Metabolites in bronchoalveolar lavage fluid of C57BL/6 mice two weeks after intratracheal bleomycin versus saline

Adult male C57BL/6 mice were given bleomycin or saline into the trachea, and their airspaces were washed with saline two weeks later. Cells were removed from the lavage fluid before metabolites were extracted and measured by hydrophilic-interaction chromatography with negative-mode mass spectrometry. Bleomycin is a DNA-cleaving antitumour antibiotic that injures the alveolar epithelium. In mice this injury is followed by inflammation and then fibrosis, which makes it a standard model of pulmonary fibrosis.

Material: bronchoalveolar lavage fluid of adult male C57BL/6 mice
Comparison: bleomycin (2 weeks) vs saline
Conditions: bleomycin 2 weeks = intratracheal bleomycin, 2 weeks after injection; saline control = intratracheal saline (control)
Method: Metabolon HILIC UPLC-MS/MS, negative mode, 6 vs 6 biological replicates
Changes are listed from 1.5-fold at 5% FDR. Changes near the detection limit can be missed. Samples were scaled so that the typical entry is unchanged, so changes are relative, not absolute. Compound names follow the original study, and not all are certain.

Of 50 compounds tested, 6 were higher and 2 lower in “bleomycin 2 weeks” than in “saline control”.

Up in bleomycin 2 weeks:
molecule	factor	same_direction_in
2,6-Dihydroxybenzoic acid	4.8-fold	5/6
Ascorbic acid 3-sulfate (tentative)	2-fold	6/6
PI 18:0/20:4	1.9-fold	6/6
Fructose	1.7-fold	6/6
2,3-Dihydroxybutyric acid	1.7-fold	6/6
2-Hydroxyisovaleric acid	1.6-fold	6/6

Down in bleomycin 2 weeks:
name	factor	same_direction_in
Hypotaurine	3.4-fold	3/3
Glyceric acid	2.6-fold	6/6

Two of the largest increases are compounds from outside the body: 2,6-dihydroxybenzoic acid and the industrial pollutant perfluorooctanesulfonic acid. Both most likely enter the airspace from blood once injury makes the alveolar barrier leaky. Hypotaurine and glyceric acid fall. Lavage fluid is a variably diluted sample, so absolute differences in recovered material should be read with care.